OLA1 (Obg-like ATPase 1) in Equus caballus

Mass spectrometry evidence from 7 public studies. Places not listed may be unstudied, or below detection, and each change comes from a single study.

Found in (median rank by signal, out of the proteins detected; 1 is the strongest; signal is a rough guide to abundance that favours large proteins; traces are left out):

- right ventricle: rank 370 of 4600 (1 study)
- left atrium: rank 450 of 3100 (3 studies, 380 to 1000)
- myofibroblasts: rank 590 of 3200 (1 study)
- left ventricle: rank 630 of 3600 (2 studies, 330 to 940)
- right atrium: rank 760 of 3900 (2 studies, 390 to 1100)
- endometrium: rank 880 of 2000 (1 study)
- articular cartilage: rank 1100 of 3000 (1 study)
- superficial digital flexor tendon: rank 1800 of 4600 (1 study)
- common digital extensor tendon: rank 1900 of 3800 (1 study)
- deep digital flexor tendon: rank 2000 of 3900 (1 study)